Xenopus laevis 60S ribosomal protein L9 (XELAEV_18005217mg)

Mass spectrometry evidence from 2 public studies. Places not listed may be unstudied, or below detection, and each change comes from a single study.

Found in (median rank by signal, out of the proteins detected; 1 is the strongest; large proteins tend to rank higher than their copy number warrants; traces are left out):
* oocytes — rank 250 of 5100 (1 study)
* D11 blastomere — rank 120 of 430 (1 study)

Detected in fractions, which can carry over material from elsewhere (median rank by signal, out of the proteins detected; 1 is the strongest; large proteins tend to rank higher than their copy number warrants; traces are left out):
* D11 blastomere, aspirated subcellular portion — rank 340 of 1200 (1 study)